== Candida albicans GTP-binding protein RHO1 (RHO1) ==

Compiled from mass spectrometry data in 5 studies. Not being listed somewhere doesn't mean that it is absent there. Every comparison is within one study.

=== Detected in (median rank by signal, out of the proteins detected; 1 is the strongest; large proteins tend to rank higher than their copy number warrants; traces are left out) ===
  cultured cells | #440 of 3600 (3 studies, 220 to 1300)
  bone marrow-derived macrophages (Mus musculus with Candida albicans) | #920 of 9300 (1 study)

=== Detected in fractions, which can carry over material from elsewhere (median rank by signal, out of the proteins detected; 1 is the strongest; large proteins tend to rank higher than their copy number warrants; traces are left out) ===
  cultured cells, mitochondria | #130 of 2000 (1 study)